# NCU03662 (MKT1 protein), Neurospora crassa

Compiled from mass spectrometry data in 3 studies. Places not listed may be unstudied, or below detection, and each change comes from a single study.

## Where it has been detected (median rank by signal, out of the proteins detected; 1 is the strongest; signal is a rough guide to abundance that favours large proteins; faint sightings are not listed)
* conidia; no. 750 of 3600 (1 study)
* mycelium; no. 760 of 3600 (1 study)
* cultured cells; no. 980 of 3200 (2 studies, 950 to 1000)